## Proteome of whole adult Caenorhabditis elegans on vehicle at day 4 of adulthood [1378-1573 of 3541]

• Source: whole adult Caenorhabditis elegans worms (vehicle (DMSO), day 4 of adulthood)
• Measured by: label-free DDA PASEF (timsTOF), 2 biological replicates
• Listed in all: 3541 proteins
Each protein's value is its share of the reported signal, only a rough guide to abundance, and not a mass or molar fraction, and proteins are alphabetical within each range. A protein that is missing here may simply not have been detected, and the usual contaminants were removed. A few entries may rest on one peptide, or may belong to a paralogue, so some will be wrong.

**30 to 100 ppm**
P-type domain-containing protein (aagr-2); ABC transporter domain-containing protein (abcf-3); Acyl-CoA dehydrogenase family member 11 (acdh-11); SAP domain-containing protein (acin-1); Putative 1-acyl-sn-glycerol-3-phosphate acyltransferase acl-1 (acl-1); Probable acyl-coenzyme A oxidase acox-1.5 (acox-1.5); Alcohol dehydrogenase 1 (adh-1); A-to-I RNA editing regulator adr-1 (adr-1); DNA-directed RNA polymerase II subunit RPB1 (ama-1); Apyrase apy-1 (apy-1); Macro domain-containing protein (B0035.3); Putative endoplasmic reticulum metallopeptidase 1-A (B0495.7); Mitotic checkpoint protein bub-3 (bub-3); DUF3598 domain-containing protein (C05D2.8); PUA domain-containing protein (C11D2.7); Proteasome activator complex subunit 4 (C14C10.5); CHK kinase-like domain-containing protein (C29F7.2).
Uncharacterized protein C45G9.5 (C45G9.5); Fibrinogen C-terminal domain-containing protein (C49C8.5); Probable manganese-transporting ATPase catp-8 (catp-8); Caveolin-1 (cav-1); poly(A)-specific ribonuclease (ccr-4); CaDmium Responsive (cdr-4); SGS domain-containing protein (CELE_D1054.3); DUF19 domain-containing protein (CELE_D1086.11); N-acetyltransferase domain-containing protein (CELE_F21C10.9); SRP54-type proteins GTP-binding domain-containing protein (CELE_F38A1.8); Expressed conserved protein (CELE_F40F8.5); WD_REPEATS_REGION domain-containing protein (CELE_F46C5.9); BTB domain-containing protein (CELE_F46G10.1); SH3 domain-containing protein (CELE_F49E2.2); Uncharacterized protein (CELE_F52A8.1); MOSC domain-containing protein (CELE_F56A11.5); FK506-binding protein 5-like (CELE_F56D5.6).
RRM domain-containing protein (CELE_H05C05.1); ADP-ribosylation factor GTPase-activating protein 1 (CELE_K02B12.7); Translocon-associated protein subunit beta (CELE_K08F4.3); Prostaglandin reductase 2 (CELE_M106.3); DeHydrogenases, Short chain (CELE_R119.3); Peroxiredoxin-like 2A (CELE_R53.5); F-box associated domain-containing protein (CELE_T05F1.2); Choline/carnitine acyltransferase domain-containing protein (CELE_T20B3.1); Apple domain-containing protein (CELE_T21B6.3); Thioredoxin domain-containing protein (CELE_W01B11.6); MICOS complex subunit MIC13 (CELE_W04C9.2); Transmembrane protein (CELE_W05F2.3); Osteoclast-stimulating factor 1 (CELE_Y106G6H.14); ATP synthase mitochondrial F1 complex assembly factor 2 (CELE_Y116A8C.27); hydroxyacylglutathione hydrolase (CELE_Y17G7B.3); Dynein regulatory complex subunit 4 (CELE_Y18D10A.11); Delta(3,5)-Delta(2,4)-dienoyl-CoA isomerase, mitochondrial (CELE_Y25C1A.13).
PAW domain-containing protein (CELE_Y50D4B.4); Amidase domain-containing protein (CELE_Y53F4B.18); C3H1-type domain-containing protein (CELE_Y53G8AR.9); B3/B4 tRNA-binding domain-containing protein (CELE_Y54E10A.6); Neuropeptide-Like Protein (CELE_ZK813.2); Calponin-like protein clik-2 (clik-2); Probable coatomer subunit zeta (copz-1); Ubiquinone biosynthesis monooxygenase COQ6, mitochondrial (coq-6); RRM domain-containing protein (cpf-2); COP9 signalosome complex subunit 3 (csn-3); COP9 signalosome complex subunit 6 (csn-6); Protein ctg-1 (ctg-1); Carboxypeptidase (ctsa-2); C-1-tetrahydrofolate synthase, cytoplasmic (dao-3); DreBriN 1/DreBriN-like (Where Drebrin is from Developmentally REgulated BRaIN protein) family homolog (dbn-1); Dihydroorotate dehydrogenase (quinone), mitochondrial (dhod-1); L-xylulose reductase (dhs-21).
Dehydrogenase/reductase SDR family member 1 (dhs-9); Mesocentin (dig-1); DnaJ homolog subfamily C member 2 (dnj-11); DnaJ homolog dnj-20 (dnj-20); J domain-containing protein (dnj-29); Deoxyhypusine hydroxylase (dohh-1); Peptidase S9 prolyl oligopeptidase catalytic domain-containing protein (dpf-4); Helicase ATP-binding domain-containing protein (drh-3); Microsomal triglyceride transfer protein homolog (dsc-4); WD_REPEATS_REGION domain-containing protein (dyci-1); Dynamin (dyn-1); Dynein light chain roadblock (dyrb-1); Probable enoyl-CoA hydratase, mitochondrial (ech-7); Guanine nucleotide-binding protein subunit alpha (egl-30); Eukaryotic translation initiation factor 3 subunit E (eif-3.E); Eukaryotic translation initiation factor 3 subunit F (eif-3.F); Intron-binding protein aquarius (emb-4).
Suppressor of Ty 6 homolog (emb-5); Collagen alpha-1(IV) chain (emb-9); T20D4.11-like domain-containing protein (exh-1); Golgi apparatus protein 1 homolog (F14E5.2); Probable phosphoserine aminotransferase (F26H9.5); Monoglyceride lipase faah-4 (faah-4); FErroChelatase-Like (fecl-1); Globin-like protein (glb-1); Glutaredoxin domain-containing protein (glrx-21); Probable N-acetylgalactosaminyltransferase 8 (gly-8); Glyceraldehyde-3-phosphate dehydrogenase 2 (gpd-2); Ground-like domain-containing protein (grd-3); Glycogen synthase kinase-3 (gsk-3); 3-hydroxyanthranilate 3,4-dioxygenase (haao-1); E3 ubiquitin-protein ligase (hecd-1); Putative protein heh-1 (heh-1); High mobility group protein hmg-12 (hmg-12).
Histidine kinase/HSP90-like ATPase domain-containing protein (hsp-75); Isocitrate dehydrogenase [NADP] (idh-2); GLH-binding kinase 1 (kgb-1); Casein kinase I isoform alpha (kin-19); Fatty acid-binding protein homolog 1 (lbp-1); Plant Late Embryo Abundant (LEA) related (lea-1); Protein let-418 (let-418); CCR4-NOT transcription complex subunit let-711 (let-711); Oxidation resistance protein 1 (lmd-3); HTH OST-type domain-containing protein (lotr-1); Pescadillo homolog (lpd-7); LYSozyme (lys-8); Protein mago nashi homolog (mag-1); DNA replication licensing factor mcm-4 (mcm-4); DNA replication licensing factor mcm-5 (mcm-5); Tubulin beta-1 chain (mec-7); EF-hand domain-containing protein (mlc-7).
Methylmalonic aciduria type A homolog, mitochondrial (mmaa-1); Large ribosomal subunit protein mL44 (mrpl-44); Mitochondrial Ribosomal Protein, Small (mrps-22); Transmembrane protein (msa-1); Protein MAK10 homolog (natc-1); Acyl carrier protein (ndab-1); NADH dehydrogenase [ubiquinone] 1 beta subcomplex subunit 3 (ndub-3); Probable NADH dehydrogenase [ubiquinone] iron-sulfur protein 8, mitochondrial (ndus-8); cysteine desulfurase (nfs-1); NFU1 iron-sulfur cluster scaffold homolog, mitochondrial (nfu-1); RRM domain-containing protein (nifk-1); Kynurenine--oxoglutarate transaminase (nkat-3); Myosin-11 (nmy-1); Nucleoporin p58/p45 (npp-4); Nicalin (nra-2); Vesicle-fusing ATPase (nsf-1); Dolichyl-diphosphooligosaccharide--protein glycosyltransferase subunit 2 (ostd-1).
Paralyzed arrest at two-fold protein 6 (pat-6); Piezo-type mechanosensitive ion channel component 1 (pezo-1); Sex-regulated protein janus-B (phip-1); Histidine acid phosphatase (pho-14); Fatty acid synthase (pks-1); Serine/threonine-protein phosphatase 2A regulatory subunit pptr-1 (pptr-1); Thioredoxin domain-containing protein (prdx-6); Pre-mRNA-processing factor 6 (prp-6); Proteasome activator complex subunit 3 (psme-3); 5C820 (pud-3); PUM-HD domain-containing protein (puf-11); PUM-HD domain-containing protein (puf-3); Putative ATP synthase subunit epsilon, mitochondrial (R05D3.6); Probable 5-hydroxyisourate hydrolase R09H10.3 (R09H10.3); Uncharacterized protein R102.4 (R102.4); Replication factor C subunit 4 (rfc-4); Reactive oxygen species modulator 1 (romo-1).
DNA-directed RNA polymerases I and III subunit RPAC1 (rpac-40); Ribosomal protein S6 kinase beta (rsks-1); Deoxynucleoside triphosphate triphosphohydrolase sahd-1 (sahd-1); Probable S-adenosylmethionine synthase 4 (sams-4); PSP proline-rich domain-containing protein (sftb-2); Sidoreflexin (sfxn-1.5); Skp1-related protein (skr-2); Skp1-related protein (skr-4); Mitochondrial dicarboxylate carrier (slc-25a10); Mitochondrial glutamate carrier 1 (slc-25a18.1); Spectrin beta chain (sma-1); PX domain-containing protein (snx-1); Serine palmitoyltransferase 1 (sptl-1); NOT2/NOT3/NOT5 C-terminal domain-containing protein (tag-153); Tryptophan 2,3-dioxygenase (tdo-2); TEP1-F (tep-1); Probable mitochondrial import inner membrane translocase subunit tin-44 (tin-44).
Twenty One u-rna (21U-RNA) biogenesis Fouled Up (tofu-5); DNA topoisomerase 2 top-2 (top-2); DNA topoisomerase (top-3b); Antitoxin (tpan-1); Trimeric intracellular cation channel type 1B.1 (tric-1B.1); Tubulin--tyrosine ligase-like protein 12 (ttll-12); TransThyretin-Related family domain (ttr-25); TransThyretin-Related family domain (ttr-30); Transthyretin-like family protein (ttr-31); Transthyretin-like family protein (ttr-36); Transthyretin-like protein 5 (ttr-5); UBX domain-containing protein 6 (ubxn-6); Ubiquitin fusion degradation protein 1 homolog (ufd-1); Uridine 5'-monophosphate synthase (umps-1); UNC-45 (unc-45); Uridine and thymidine phosphorylase (upp-1); V-type proton ATPase 16 kDa proteolipid subunit c 2 (vha-2).
Vacuolar protein sorting-associated protein 28 homolog (vps-28); Enoyl-[acyl-carrier-protein] reductase, mitochondrial (W09H1.5); Putative phospholipase B-like 3 (Y54F10AM.8); DOMON domain-containing protein Y73F4A.1 (Y73F4A.1); Tyrosine--tRNA ligase (yars-1); Signal recognition particle 9 kDa protein (ZK512.4); Uncharacterized protein ZK512.7 (ZK512.7); Probable dolichyl-diphosphooligosaccharide--protein glycosyltransferase subunit 3 (ZK686.3); Zinc finger protein ztf-7 (ztf-7).